8 ORF8 protein in Severe acute respiratory syndrome coronavirus 2

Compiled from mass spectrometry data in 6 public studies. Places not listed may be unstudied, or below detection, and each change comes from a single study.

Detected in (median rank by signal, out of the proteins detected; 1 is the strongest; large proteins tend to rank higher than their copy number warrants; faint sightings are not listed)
  A549 cells (Homo sapiens with Severe acute respiratory syndrome coronavirus 2)  #3200 of 7500 (1 study)
  Calu-3 cells (Homo sapiens with Severe acute respiratory syndrome coronavirus 2)  #3500 of 7400 (1 study)
  Caco-2 cells (Homo sapiens with Severe acute respiratory syndrome coronavirus 2)  #3600 of 6100 (2 studies, 2100 to 5100)

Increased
  primary normal human bronchial epithelial cells (NHBE) grown in culture; SARS-CoV-2 infection vs mock, both vehicle-treated: quantified only in SARS-CoV-2 vehicle (n=6)
  human Caco-2 cells; SARS-CoV-2 infection (24 h) vs mock: 1.3-fold (n=3)
  human Calu-3 cells; SARS-CoV-2 infection (24 h) vs mock: 6.2-fold (n=3)
  Vero E6 African green monkey kidney cells; SARS-CoV-2 infection (24 h) vs mock: 25-fold (n=3)

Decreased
  human stem cell-derived lung alveolar type II epithelial cells; nsp15 H235A EndoU mutant vs wild-type SARS-CoV-2 (72 h): 3.3-fold (n=3)
  human stem cell-derived lung alveolar type II epithelial cells; nsp15 K290A EndoU mutant vs wild-type SARS-CoV-2 (72 h): 3.2-fold (n=3)
  Vero E6 cells; 50 nM plitidepsin vs untreated, SARS-CoV-2 infected cells: 6.7-fold (n=3)